== baiap2a – Brain-specific angiogenesis inhibitor 1-associated protein 2 in Danio rerio [A0A8M2BAV5] ==

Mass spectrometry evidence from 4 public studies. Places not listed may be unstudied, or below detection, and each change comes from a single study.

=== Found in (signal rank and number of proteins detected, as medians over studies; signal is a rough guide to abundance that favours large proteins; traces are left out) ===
  embryo | #1100 of 7700 (1 study)
  sperm | #2300 of 4700 (1 study)
  liver | #2500 of 5200 (1 study)
  larva | #4200 of 6000 (1 study)